TG 62:0

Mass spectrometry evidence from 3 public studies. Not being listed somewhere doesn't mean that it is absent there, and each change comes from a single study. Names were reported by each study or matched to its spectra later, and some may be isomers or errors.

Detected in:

22Rv1 cells (Homo sapiens) [1 study]
Hep3B cells (Homo sapiens) [1 study]
inguinal adipose tissue (Mus musculus) [1 study]
perigonadal adipose tissue (Mus musculus) [1 study]

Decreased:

oleic acid (24 h) vs basal medium, in wild-type PNPLA3 cells [human Hep3B cells expressing wild-type PNPLA3]: 2.9x (n=12)